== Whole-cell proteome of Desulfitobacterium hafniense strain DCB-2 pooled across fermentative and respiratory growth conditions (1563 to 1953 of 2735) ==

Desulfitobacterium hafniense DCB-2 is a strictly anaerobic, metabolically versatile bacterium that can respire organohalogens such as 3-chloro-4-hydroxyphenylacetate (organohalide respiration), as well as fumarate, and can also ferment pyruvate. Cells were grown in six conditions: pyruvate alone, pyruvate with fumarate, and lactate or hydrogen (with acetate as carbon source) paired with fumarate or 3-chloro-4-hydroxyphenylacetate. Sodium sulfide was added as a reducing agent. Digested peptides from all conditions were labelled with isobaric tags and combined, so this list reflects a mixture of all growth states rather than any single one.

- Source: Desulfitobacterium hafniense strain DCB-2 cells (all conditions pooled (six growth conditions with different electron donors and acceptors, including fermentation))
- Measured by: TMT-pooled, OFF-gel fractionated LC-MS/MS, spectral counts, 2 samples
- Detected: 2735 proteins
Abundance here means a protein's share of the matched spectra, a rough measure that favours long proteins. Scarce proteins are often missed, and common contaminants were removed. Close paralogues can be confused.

1563. Dhaf_0276 – Uncharacterized protein; 0.015%
1564. trpS – Tryptophan--tRNA ligase; 0.015%
1565. Dhaf_2912 – 1-(5-phosphoribosyl)-5-amino-4-imidazole-carboxylate (AIR) carboxylase; 0.015%
1566. Dhaf_0893 – NAD-dependent epimerase/dehydratase; 0.015%
1567. Dhaf_2348 – Molybdopterin oxidoreductase; 0.015%
1568. Dhaf_4399 – 2-hydroxyglutaryl-CoA dehydratase D-component; 0.015%
1569. Dhaf_0706 – Glycolate oxidase iron-sulfur subunit; 0.015%
1570. Dhaf_1175 – Acetolactate synthase; 0.015%
1571. thrB – Homoserine kinase; 0.015%
1572. spoIIAB – Anti-sigma F factor; 0.015%
1573. Dhaf_3594 – Diguanylate phosphodiesterase; 0.015%
1574. Dhaf_2079 – D-isomer specific 2-hydroxyacid dehydrogenase NAD-binding; 0.015%
1575. Dhaf_1966 – Putative sigma54 specific transcriptional regulator; 0.015%
1576. Dhaf_1835 – Cobalamin B12-binding domain protein; 0.015%
1577. msrA – Multifunctional fusion protein; 0.015%
1578. Dhaf_4533 – Transcriptional regulator, TetR family; 0.015%
1579. Dhaf_3942 – CRISPR-associated endoribonuclease; 0.015%
1580. Dhaf_0803 – Acyl-coenzyme A synthetase/AMP-(Fatty) acid ligase-like protein; 0.015%
1581. Dhaf_3467 – Diguanylate cyclase; 0.015%
1582. tsaD – tRNA N6-adenosine threonylcarbamoyltransferase; 0.015%
1583. Dhaf_3460 – FeoA family protein; 0.015%
1584. cobD – Cobalamin biosynthesis protein CobD; 0.015%
1585. Dhaf_2657 – ABC transporter related; 0.015%
1586. Dhaf_2748 – Thioesterase superfamily protein; 0.015%
1587. Dhaf_2303 – NADPH-dependent FMN reductase; 0.015%
1588. Dhaf_4542 – Transcriptional regulator, TetR family; 0.015%
1589. Dhaf_0630 – Uncharacterized protein; 0.015%
1590. glgB – 1,4-alpha-glucan branching enzyme GlgB; 0.015%
1591. gatD – Lipid II isoglutaminyl synthase (glutamine-hydrolyzing) subunit GatD; 0.015%
1592. Dhaf_3485 – Putative rRNA methylase; 0.015%
1593. Dhaf_4951 – DUF4446 domain-containing protein; 0.015%
1594. Dhaf_3143 – C_GCAxxG_C_C family protein; 0.015%
1595. Dhaf_1570 – Uncharacterized protein; 0.015%
1596. Dhaf_4290 – YbaK/prolyl-tRNA synthetase associated region; 0.015%
1597. Dhaf_3062 – Uncharacterized protein; 0.015%
1598. Dhaf_3457 – Iron (Metal) dependent repressor, DtxR family; 0.014%
1599. Dhaf_3491 – Farnesyl diphosphate synthase; 0.014%
1600. Dhaf_4475 – Undecaprenyl-phosphate glucose phosphotransferase; 0.014%
1601. Dhaf_0649 – Uncharacterized protein; 0.014%
1602. Dhaf_3775 – FMN-binding domain protein; 0.014%
1603. Dhaf_0197 – histidine kinase; 0.014%
1604. Dhaf_3979 – Stage 0 sporulation protein A homolog; 0.014%
1605. Dhaf_4408 – Stage 0 sporulation protein A homolog; 0.014%
1606. Dhaf_2100 – Transcriptional regulator, MerR family; 0.014%
1607. Dhaf_1596 – Sialate O-acetylesterase domain-containing protein; 0.014%
1608. atpB – ATP synthase subunit a; 0.014%
1609. Dhaf_0789 – Putative transcriptional regulator, PucR family; 0.014%
1610. Dhaf_2758 – Dinitrogenase iron-molybdenum cofactor biosynthesis protein; 0.014%
1611. Dhaf_0675 – 4Fe-4S ferredoxin iron-sulfur binding domain protein; 0.014%
1612. Dhaf_3919 – Tetratricopeptide TPR_2 repeat protein; 0.014%
1613. Dhaf_1338 – Transcriptional regulator, GntR family; 0.014%
1614. Dhaf_3156 – Probable membrane transporter protein; 0.014%
1615. Dhaf_4655 – Transcriptional regulator, AbiEi antitoxin, Type IV TA system; 0.014%
1616. Dhaf_1681 – DNA-binding ferritin-like protein (Dps family); 0.014%
1617. Dhaf_4690 – Molybdopterin oxidoreductase; 0.014%
1618. mraZ – Transcriptional regulator MraZ; 0.014%
1619. Dhaf_1082 – HAD-superfamily hydrolase, subfamily IA, variant 1; 0.014%
1620. metAA – Homoserine O-acetyltransferase; 0.014%
1621. Dhaf_3473 – ABC transporter related; 0.014%
1622. Dhaf_1067 – TRAP dicarboxylate transporter, DctP subunit; 0.014%
1623. Dhaf_2298 – ABC transporter related; 0.014%
1624. Dhaf_4534 – Electron transfer flavoprotein alpha/beta-subunit; 0.014%
1625. purN – Phosphoribosylglycinamide formyltransferase; 0.014%
1626. Dhaf_0685 – Ig domain protein group 2 domain protein; 0.014%
1627. Dhaf_2226 – Molybdenum ABC transporter, periplasmic molybdate-binding protein; 0.014%
1628. Dhaf_4764 – Sporulation transcriptional regulator SpoIIID; 0.014%
1629. Dhaf_1315 – DUF3828 domain-containing protein; 0.014%
1630. Dhaf_0086 – Filamentation induced by cAMP protein Fic; 0.014%
1631. Dhaf_1273 – Binding-protein-dependent transport systems inner membrane component; 0.014%
1632. Dhaf_2593 – NLP/P60 protein; 0.014%
1633. Dhaf_1182 – Transcriptional regulator, CdaR; 0.014%
1634. Dhaf_1782 – Radical SAM domain protein; 0.014%
1635. Dhaf_4812 – Baseplate J family protein; 0.014%
1636. sepF – Cell division protein SepF; 0.014%
1637. cbiN – Cobalt transport protein CbiN; 0.014%
1638. Dhaf_2654 – Radical SAM domain protein; 0.014%
1639. Dhaf_4658 – Abi family protein; 0.014%
1640. Dhaf_0834 – FAD dependent oxidoreductase; 0.014%
1641. Dhaf_2604 – ABC transporter ATP-binding protein; 0.014%
1642. Dhaf_4610 – Uroporphyrinogen decarboxylase (URO-D) domain-containing protein; 0.014%
1643. Dhaf_4388 – dITP/XTP pyrophosphatase; 0.014%
1644. Dhaf_1005 – Stage 0 sporulation protein A homolog; 0.014%
1645. Dhaf_4452 – Transposase IS3/IS911 family protein; 0.014%
1646. Dhaf_0168 – Protein DltD; 0.014%
1647. Dhaf_1070 – 2-alkenal reductase; 0.014%
1648. Dhaf_1442 – Transcriptional regulator, XRE family; 0.014%
1649. aroK – Shikimate kinase; 0.014%
1650. Dhaf_1093 – Uncharacterized protein; 0.014%
1651. Dhaf_3810 – DUF4367 domain-containing protein; 0.014%
1652. Dhaf_3022 – GCN5-related N-acetyltransferase; 0.014%
1653. Dhaf_4552 – Inner-membrane translocator; 0.014%
1654. Dhaf_2716 – Serine-type D-Ala-D-Ala carboxypeptidase; 0.013%
1655. Dhaf_4132 – Cobyrinic acid ac-diamide synthase; 0.013%
1656. Dhaf_3841 – Thiamine diphosphokinase; 0.013%
1657. Dhaf_1727 – PAS modulated sigma54 specific transcriptional regulator, Fis family; 0.013%
1658. Dhaf_3582 – Transcriptional regulator, BadM/Rrf2 family; 0.013%
1659. Dhaf_4847 – DUF1934 domain-containing protein; 0.013%
1660. Dhaf_2533 – Chaperone DnaJ domain protein; 0.013%
1661. Dhaf_1285 – Stage 0 sporulation protein A homolog; 0.013%
1662. hslV – ATP-dependent protease subunit HslV; 0.013%
1663. Dhaf_2381 – Cation diffusion facilitator family transporter; 0.013%
1664. dltC – D-alanyl carrier protein; 0.013%
1665. Dhaf_1088 – GIY-YIG nuclease family protein; 0.013%
1666. birA – Bifunctional ligase/repressor BirA; 0.013%
1667. Dhaf_1571 – N-acetyltransferase; 0.013%
1668. Dhaf_3549 – Tfp pilus assembly protein ATPase PilM-like protein; 0.013%
1669. infA – Translation initiation factor IF-1; 0.013%
1670. Dhaf_2558 – Uncharacterized protein; 0.013%
1671. Dhaf_0004 – DUF370 domain-containing protein; 0.013%
1672. Dhaf_4619 – Polysulphide reductase NrfD; 0.013%
1673. Dhaf_1511 – Polysulphide reductase NrfD; 0.013%
1674. Dhaf_4724 – Radical SAM domain protein; 0.013%
1675. Dhaf_1828 – Uroporphyrinogen decarboxylase (URO-D) domain-containing protein; 0.013%
1676. truB – tRNA pseudouridine synthase B; 0.013%
1677. leuD – 3-isopropylmalate dehydratase small subunit; 0.013%
1678. pth – Peptidyl-tRNA hydrolase; 0.013%
1679. Dhaf_3856 – Uracil-xanthine permease; 0.013%
1680. Dhaf_0946 – Glutamate synthase (Ferredoxin); 0.013%
1681. Dhaf_3984 – Peptidase C45 acyl-coenzyme A:6-aminopenicillanic acid acyl-transferase; 0.013%
1682. Dhaf_2562 – DUF3786 domain-containing protein; 0.013%
1683. Dhaf_3148 – GAF modulated sigma54 specific transcriptional regulator, Fis family; 0.013%
1684. Dhaf_4529 – Probable butyrate:acetyl-CoA coenzyme A-transferase; 0.013%
1685. Dhaf_0981 – Methyltransferase type 11; 0.013%
1686. Dhaf_3012 – Polysaccharide deacetylase; 0.013%
1687. Dhaf_4433 – Putative PAS/PAC sensor protein; 0.013%
1688. fabZ – 3-hydroxyacyl-[acyl-carrier-protein] dehydratase FabZ; 0.013%
1689. Dhaf_2864 – 3-hydroxybutyryl-CoA dehydrogenase; 0.013%
1690. Dhaf_4077 – Beta-galactosidase/beta-glucuronidase-like protein; 0.013%
1691. Dhaf_1931 – Transposase; 0.013%
1692. Dhaf_4235 – Cytochrome c nitrate reductase, small subunit; 0.013%
1693. Dhaf_2924 – Sporulation integral membrane protein YtvI; 0.013%
1694. Dhaf_0591 – Zinc finger CDGSH-type domain protein; 0.013%
1695. Dhaf_0928 – Transcriptional regulator, ArsR family; 0.013%
1696. Dhaf_4198 – Putative restriction endonuclease domain-containing protein; 0.013%
1697. Dhaf_2547 – Transcriptional regulator, GntR family; 0.013%
1698. Dhaf_4199 – MotA/TolQ/ExbB proton channel; 0.013%
1699. Dhaf_2896 – Uncharacterized protein; 0.013%
1700. Dhaf_3142 – Methyltransferase type 11; 0.013%
1701. Dhaf_2105 – Ppx/GppA phosphatase; 0.013%
1702. Dhaf_4165 – Flagellar secretion chaperone FliS; 0.013%
1703. Dhaf_1260 – Metal dependent phosphohydrolase; 0.013%
1704. Dhaf_2637 – Glyceraldehyde-3-phosphate dehydrogenase; 0.013%
1705. Dhaf_3564 – UPF0297 protein Dhaf_3564; 0.013%
1706. Dhaf_4885 – Glyoxalase/bleomycin resistance protein/dioxygenase; 0.013%
1707. Dhaf_4573 – Molybdopterin oxidoreductase; 0.013%
1708. Dhaf_3698 – DUF2281 domain-containing protein; 0.013%
1709. Dhaf_2009 – DNA binding domain protein, excisionase family; 0.013%
1710. Dhaf_4495 – Glycosyl transferase group 1; 0.013%
1711. Dhaf_3477 – DUF5671 domain-containing protein; 0.013%
1712. Dhaf_3835 – L-serine dehydratase; 0.013%
1713. Dhaf_2183 – CRISPR-associated protein Cas5; 0.013%
1714. Dhaf_3108 – Uncharacterized protein; 0.013%
1715. Dhaf_4659 – Thoeris protein ThsB TIR-like domain-containing protein; 0.013%
1716. Dhaf_1261 – TIGR01777 family protein; 0.013%
1717. Dhaf_1380 – Transcriptional regulator, TetR family; 0.013%
1718. csrA – Translational regulator CsrA; 0.013%
1719. Dhaf_2220 – Small GTP-binding protein; 0.013%
1720. Dhaf_0829 – 4Fe-4S ferredoxin-type domain-containing protein; 0.013%
1721. Dhaf_3474 – ABC3 transporter permease C-terminal domain-containing protein; 0.013%
1722. Dhaf_2590 – Nitroreductase; 0.013%
1723. Dhaf_2270 – Branched-chain amino acid transport system carrier protein; 0.013%
1724. Dhaf_1181 – Cupin 2 conserved barrel domain protein; 0.013%
1725. Dhaf_1259 – GCN5-related N-acetyltransferase; 0.013%
1726. Dhaf_2116 – ABC-2 type transporter; 0.013%
1727. Dhaf_4335 – Signal transduction histidine kinase regulating citrate/malate metabolism; 0.013%
1728. dacA – Diadenylate cyclase; 0.013%
1729. Dhaf_0669 – PF13835 domain protein; 0.013%
1730. Dhaf_1076 – Transcriptional regulator, GntR family with aminotransferase domain; 0.012%
1731. Dhaf_0386 – Transcriptional regulator CtsR; 0.012%
1732. Dhaf_3246 – GCN5-related N-acetyltransferase; 0.012%
1733. Dhaf_0368 – TRAP dicarboxylate transporter, DctP subunit; 0.012%
1734. Dhaf_0817 – Major facilitator superfamily MFS_1; 0.012%
1735. rpe – Ribulose-phosphate 3-epimerase; 0.012%
1736. Dhaf_4385 – Uncharacterized protein; 0.012%
1737. Dhaf_4181 – Uncharacterized protein; 0.012%
1738. Dhaf_3619 – Metal dependent phosphohydrolase; 0.012%
1739. Dhaf_3494 – Mg2 transporter protein CorA family protein; 0.012%
1740. Dhaf_1038 – cysteine desulfurase; 0.012%
1741. Dhaf_4208 – Citrate lyase acyl carrier protein; 0.012%
1742. Dhaf_4751 – Polar amino acid ABC transporter, inner membrane subunit; 0.012%
1743. Dhaf_1929 – Prevent-host-death family protein; 0.012%
1744. Dhaf_1649 – Methyltransferase type 12; 0.012%
1745. rsmI – Ribosomal RNA small subunit methyltransferase I; 0.012%
1746. Dhaf_1194 – Stage 0 sporulation protein A homolog; 0.012%
1747. Dhaf_3211 – Sulfatase; 0.012%
1748. Dhaf_2038 – Transcriptional regulator, LysR family; 0.012%
1749. Dhaf_0277 – Uncharacterized protein; 0.012%
1750. hisH – Imidazole glycerol phosphate synthase subunit HisH; 0.012%
1751. Dhaf_3393 – Prephenate dehydrogenase; 0.012%
1752. Dhaf_2563 – Anaerobic dimethyl sulfoxide reductase, A subunit, DmsA/YnfE family; 0.012%
1753. Dhaf_4671 – Uncharacterized protein; 0.012%
1754. Dhaf_2922 – ABC transporter related; 0.012%
1755. Dhaf_2055 – 2-isopropylmalate synthase; 0.012%
1756. Dhaf_4582 – Extracellular solute-binding protein family 3; 0.012%
1757. Dhaf_4027 – Xylose isomerase domain protein TIM barrel; 0.012%
1758. Dhaf_3420 – Class II aldolase/adducin family protein; 0.012%
1759. Dhaf_4400 – methylaspartate ammonia-lyase; 0.012%
1760. Dhaf_3046 – GCN5-related N-acetyltransferase; 0.012%
1761. Dhaf_3047 – Sigma54 specific transcriptional regulator, Fis family; 0.012%
1762. Dhaf_3465 – Secreted protein; 0.012%
1763. Dhaf_3718 – DNA protecting protein DprA; 0.012%
1764. trmB – tRNA (guanine-N(7)-)-methyltransferase; 0.012%
1765. Dhaf_1263 – Uncharacterized protein; 0.012%
1766. Dhaf_2153 – GCN5-related N-acetyltransferase; 0.012%
1767. Dhaf_0753 – Uncharacterized protein; 0.012%
1768. Dhaf_4439 – Metal dependent phosphohydrolase; 0.012%
1769. Dhaf_3677 – Ribosomal protein L7Ae/L30e/S12e/Gadd45; 0.012%
1770. Dhaf_4615 – Transcriptional regulator, LysR family; 0.012%
1771. Dhaf_3110 – Transcriptional regulator, PadR-like family; 0.012%
1772. Dhaf_0492 – ABC transporter related; 0.012%
1773. Dhaf_0617 – Type I phosphodiesterase/nucleotide pyrophosphatase; 0.012%
1774. Dhaf_3547 – Uncharacterized protein; 0.012%
1775. Dhaf_0501 – Prokaryotic membrane lipoprotein lipid attachment site profile; 0.012%
1776. Dhaf_1739 – Pyridoxamine 5'-phosphate oxidase-related FMN-binding; 0.012%
1777. Dhaf_2920 – histidine kinase; 0.012%
1778. carB – Carbamoyl phosphate synthase large chain; 0.012%
1779. Dhaf_0945 – Transcriptional regulator, XRE family; 0.012%
1780. Dhaf_2854 – Aromatic acid exporter family member 1; 0.012%
1781. Dhaf_2979 – DUF4264 domain-containing protein; 0.012%
1782. Dhaf_4924 – Inner-membrane translocator; 0.012%
1783. Dhaf_3024 – Nitrite and sulphite reductase 4Fe-4S region; 0.012%
1784. Dhaf_1488 – TrpR like protein, YerC/YecD; 0.012%
1785. Dhaf_3172 – Uncharacterized protein; 0.012%
1786. Dhaf_2281 – Bcr/CflA family efflux transporter; 0.012%
1787. Dhaf_1807 – Uncharacterized protein; 0.012%
1788. Dhaf_2901 – DUF1836 domain-containing protein; 0.012%
1789. Dhaf_4044 – RNA-binding S4 domain protein; 0.012%
1790. Dhaf_4473 – Glycosyl transferase family 2; 0.012%
1791. Dhaf_3830 – Methyltransferase; 0.012%
1792. Dhaf_4916 – Beta-lactamase domain protein; 0.012%
1793. arsC – Arsenate reductase; 0.012%
1794. Dhaf_3525 – Prepilin-type N-terminal cleavage/methylation domain-containing protein; 0.012%
1795. tadA – tRNA-specific adenosine deaminase; 0.012%
1796. Dhaf_1647 – Serine-type D-Ala-D-Ala carboxypeptidase; 0.011%
1797. Dhaf_1312 – ABC transporter, CydDC cysteine exporter (CydDC-E) family, permease/ATP-binding protein CydD; 0.011%
1798. Dhaf_0588 – Iron-containing alcohol dehydrogenase; 0.011%
1799. lgt – Phosphatidylglycerol--prolipoprotein diacylglyceryl transferase; 0.011%
1800. Dhaf_1606 – Transcriptional regulator, GntR family; 0.011%
1801. Dhaf_3160 – Probable membrane transporter protein; 0.011%
1802. Dhaf_1193 – Oxygen sensor histidine kinase NreB; 0.011%
1803. Dhaf_1845 – Nitroreductase; 0.011%
1804. Dhaf_1686 – Drug resistance transporter, EmrB/QacA subfamily; 0.011%
1805. Dhaf_1192 – Phosphonate ABC transporter, periplasmic phosphonate-binding protein; 0.011%
1806. Dhaf_4455 – UDP-glucose 4-epimerase; 0.011%
1807. Dhaf_2731 – SAM-dependent methyltransferase; 0.011%
1808. Dhaf_2461 – Transcriptional regulator, MarR family; 0.011%
1809. Dhaf_0281 – Uncharacterized protein; 0.011%
1810. Dhaf_0708 – FAD linked oxidase domain protein; 0.011%
1811. Dhaf_0723 – Uncharacterized protein; 0.011%
1812. Dhaf_0632 – site-specific DNA-methyltransferase (adenine-specific); 0.011%
1813. Dhaf_4419 – SAF domain protein; 0.011%
1814. Dhaf_0644 – MAE-28990/MAE-18760-like HEPN domain-containing protein; 0.011%
1815. Dhaf_1329 – Catalase; 0.011%
1816. cbiA – Cobyrinate a,c-diamide synthase; 0.011%
1817. Dhaf_4875 – Prokaryotic membrane lipoprotein lipid attachment site profile; 0.011%
1818. Dhaf_4888 – Methyl-accepting chemotaxis sensory transducer; 0.011%
1819. Dhaf_2131 – Nitroreductase; 0.011%
1820. Dhaf_2190 – Uncharacterized protein; 0.011%
1821. Dhaf_1688 – GCN5-related N-acetyltransferase; 0.011%
1822. Dhaf_0376 – DUF218 domain-containing protein; 0.011%
1823. panD – Aspartate 1-decarboxylase; 0.011%
1824. Dhaf_4501 – ATPase; 0.011%
1825. Dhaf_2617 – site-specific DNA-methyltransferase (adenine-specific); 0.011%
1826. Dhaf_1590 – 3-demethylubiquinone-9 3-methyltransferase; 0.011%
1827. Dhaf_2388 – Aminotransferase class V; 0.011%
1828. Dhaf_2272 – DUF4179 domain-containing protein; 0.011%
1829. Dhaf_0920 – DUF362 domain-containing protein; 0.011%
1830. Dhaf_0114 – Transcriptional regulator, MerR family; 0.011%
1831. Dhaf_2592 – Amino acid permease-associated region; 0.011%
1832. rpmI – Large ribosomal subunit protein bL35; 0.011%
1833. Dhaf_3584 – Thioredoxin; 0.011%
1834. Dhaf_3140 – AMP-dependent synthetase/ligase domain-containing protein; 0.011%
1835. Dhaf_3129 – ACT domain-containing protein; 0.011%
1836. Dhaf_4438 – Uncharacterized protein; 0.011%
1837. Dhaf_4162 – Flagellar protein FliT; 0.011%
1838. Dhaf_0150 – Metal dependent phosphohydrolase; 0.011%
1839. tilS – tRNA(Ile)-lysidine synthase; 0.011%
1840. Dhaf_0056 – Bacterioferritin; 0.011%
1841. Dhaf_2626 – Transcriptional regulator, GntR family; 0.011%
1842. Dhaf_4204 – Uncharacterized protein; 0.011%
1843. Dhaf_2231 – Stage 0 sporulation protein A homolog; 0.011%
1844. Dhaf_1819 – Filamentation induced by cAMP protein Fic; 0.011%
1845. Dhaf_4211 – t-SNARE coiled-coil homology domain-containing protein; 0.011%
1846. xseB – Exodeoxyribonuclease 7 small subunit; 0.011%
1847. Dhaf_3357 – Cytochrome c-type biogenesis protein CcsB; 0.011%
1848. Dhaf_2156 – Prevent-host-death family protein; 0.011%
1849. Dhaf_3064 – Uncharacterized protein; 0.011%
1850. Dhaf_2957 – PHP domain protein; 0.011%
1851. sstT – Serine/threonine transporter SstT; 0.011%
1852. Dhaf_3239 – Transport permease protein; 0.011%
1853. Dhaf_0287 – Stage 0 sporulation protein A homolog; 0.011%
1854. Dhaf_1832 – Amidohydrolase 2; 0.011%
1855. Dhaf_2947 – DEAD_2 domain protein; 0.011%
1856. Dhaf_4416 – Uncharacterized protein; 0.011%
1857. Dhaf_2350 – Molecular chaperone Hsp90; 0.011%
1858. Dhaf_4308 – Phosphodiester glycosidase domain-containing protein; 0.011%
1859. Dhaf_1741 – histidine kinase; 0.011%
1860. Dhaf_2097 – Transcriptional regulator, XRE family; 0.011%
1861. Dhaf_1109 – Putative transcriptional regulator, PucR family; 0.011%
1862. Dhaf_2452 – Signal transduction histidine kinase, LytS; 0.011%
1863. Dhaf_3068 – asparaginase; 0.011%
1864. Dhaf_1530 – 4Fe-4S ferredoxin iron-sulfur binding domain protein; 0.011%
1865. Dhaf_2098 – Transcriptional repressor, CopY family; 0.011%
1866. ung – Uracil-DNA glycosylase; 0.011%
1867. Dhaf_1132 – SnoaL-like domain-containing protein; 0.011%
1868. Dhaf_0925 – Transcriptional regulator, ArsR family; 0.011%
1869. Dhaf_4370 – indole-3-glycerol-phosphate synthase; 0.011%
1870. Dhaf_3274 – SAF domain protein; 0.011%
1871. Dhaf_1407 – Transcriptional regulator, XRE family; 0.011%
1872. Dhaf_2940 – Stage 0 sporulation protein A homolog; 0.011%
1873. Dhaf_0125 – Putative ATPase; 0.011%
1874. Dhaf_2206 – Transcriptional regulator, AsnC family; 0.011%
1875. Dhaf_0671 – Wadjet protein JetD C-terminal domain-containing protein; 0.011%
1876. Dhaf_4376 – Glutamine amidotransferase of anthranilate synthase; 0.011%
1877. Dhaf_4829 – Protein tyrosine phosphatase; 0.011%
1878. Dhaf_0922 – Glutamine synthetase catalytic region; 0.011%
1879. Dhaf_0875 – TPM domain-containing protein; 0.011%
1880. Dhaf_0953 – Transposase IS3/IS911 family protein; 0.011%
1881. Dhaf_2661 – Uncharacterized protein; 0.011%
1882. Dhaf_1709 – Transcriptional regulator, TetR family; 0.01%
1883. Dhaf_1090 – MucB/RseB N-terminal domain-containing protein; 0.01%
1884. Dhaf_0366 – Formate C-acetyltransferase; 0.01%
1885. Dhaf_0531 – Sigma54 specific transcriptional regulator, Fis family; 0.01%
1886. trpF – N-(5'-phosphoribosyl)anthranilate isomerase; 0.01%
1887. Dhaf_3222 – Peptidase M56 BlaR1; 0.01%
1888. Dhaf_4073 – Xanthine/uracil/vitamin C permease; 0.01%
1889. Dhaf_0410 – Stage 0 sporulation protein A homolog; 0.01%
1890. Dhaf_0222 – Dinitrogenase iron-molybdenum cofactor biosynthesis protein; 0.01%
1891. Dhaf_3791 – 4Fe-4S ferredoxin iron-sulfur binding domain protein; 0.01%
1892. hisF – Imidazole glycerol phosphate synthase subunit HisF; 0.01%
1893. Dhaf_1197 – Molybdopterin oxidoreductase; 0.01%
1894. Dhaf_3169 – Major facilitator superfamily MFS_1; 0.01%
1895. Dhaf_2784 – Uncharacterized protein; 0.01%
1896. Dhaf_2669 – DUF438 domain-containing protein; 0.01%
1897. Dhaf_4768 – ATPase; 0.0099%
1898. Dhaf_1640 – Tautomerase; 0.0098%
1899. Dhaf_1548 – Uncharacterized protein; 0.0098%
1900. Dhaf_0862 – Uncharacterized protein; 0.0098%
1901. Dhaf_1362 – DoxX family protein; 0.0098%
1902. Dhaf_2025 – Addiction module antitoxin, RelB/DinJ family; 0.0098%
1903. Dhaf_4867 – Type I phosphodiesterase/nucleotide pyrophosphatase; 0.0098%
1904. Dhaf_4000 – Bifunctional deaminase-reductase domain protein; 0.0098%
1905. Dhaf_3941 – DNA polymerase beta domain protein region; 0.0098%
1906. Dhaf_0619 – TRAP transporter solute receptor, TAXI family; 0.0098%
1907. Dhaf_1651 – Transcriptional regulator, MarR family; 0.0098%
1908. Dhaf_2249 – Anti-sigma-W factor RsiW; 0.0098%
1909. Dhaf_0616 – Transcriptional regulator, LysR family; 0.0098%
1910. Dhaf_1989 – ABC-type phosphate transport system periplasmic component-like protein; 0.0098%
1911. Dhaf_3548 – Fimbrial assembly family protein; 0.0098%
1912. recF – DNA replication and repair protein RecF; 0.0098%
1913. Dhaf_0284 – Acetyl xylan esterase; 0.0097%
1914. trmR – tRNA 5-hydroxyuridine methyltransferase; 0.0097%
1915. Dhaf_2187 – CRISPR-associated exonuclease Cas4; 0.0097%
1916. Dhaf_2465 – Uncharacterized protein; 0.0097%
1917. Dhaf_4939 – Colicin V production protein; 0.0097%
1918. Dhaf_2650 – Transcriptional regulator, MarR family; 0.0097%
1919. Dhaf_3158 – Transcriptional regulator, Crp/Fnr family; 0.0097%
1920. Dhaf_4760 – RsgI N-terminal anti-sigma domain-containing protein; 0.0097%
1921. Dhaf_2133 – Flavodoxin-like fold domain-containing protein; 0.0097%
1922. Dhaf_0397 – Serine acetyltransferase; 0.0097%
1923. Dhaf_0565 – Uncharacterized protein; 0.0097%
1924. Dhaf_3797 – Uncharacterized protein; 0.0097%
1925. Dhaf_0011 – Transcriptional regulator, AraC family; 0.0097%
1926. Dhaf_1120 – Uncharacterized protein; 0.0097%
1927. tatC – Sec-independent protein translocase protein TatC; 0.0097%
1928. psd – Phosphatidylserine decarboxylase proenzyme; 0.0097%
1929. Dhaf_1579 – Major facilitator superfamily MFS_1; 0.0097%
1930. Dhaf_1965 – Malate/L-lactate dehydrogenase; 0.0097%
1931. Dhaf_2077 – Uncharacterized protein; 0.0097%
1932. Dhaf_0040 – histidine kinase; 0.0097%
1933. Dhaf_2570 – Transcriptional regulator, GntR family; 0.0097%
1934. Dhaf_4949 – HTH cro/C1-type domain-containing protein; 0.0097%
1935. Dhaf_3251 – Transport system permease protein; 0.0097%
1936. Dhaf_0599 – Transcriptional regulator, XRE family; 0.0097%
1937. Dhaf_2759 – AAA ATPase central domain protein; 0.0097%
1938. Dhaf_4059 – Polypeptide-transport-associated domain protein FtsQ-type; 0.0096%
1939. Dhaf_0927 – Cd(2+)-exporting ATPase; 0.0096%
1940. Dhaf_1126 – UPF0237 protein Dhaf_1126; 0.0096%
1941. Dhaf_1118 – Transcriptional regulator, TetR family; 0.0096%
1942. nadK – NAD kinase; 0.0096%
1943. scpA – Segregation and condensation protein A; 0.0096%
1944. Dhaf_1942 – Methyltransferase type 11; 0.0096%
1945. Dhaf_3316 – Membrane protein NfeD2 N-terminal transmembrane domain-containing protein; 0.0096%
1946. Dhaf_3790 – Transcriptional regulator, Crp/Fnr family; 0.0096%
1947. Dhaf_0569 – Antitoxin; 0.0096%
1948. Dhaf_3028 – CDP-diacylglycerol--serine O-phosphatidyltransferase; 0.0096%
1949. amj – Lipid II flippase Amj; 0.0096%
1950. rqcP – RQC P-site tRNA stabilizing factor; 0.0096%
1951. Dhaf_2605 – Endoribonuclease YoeB; 0.0096%
1952. Dhaf_2594 – NERD domain protein; 0.0096%
1953. Dhaf_3103 – Uncharacterized protein; 0.0096%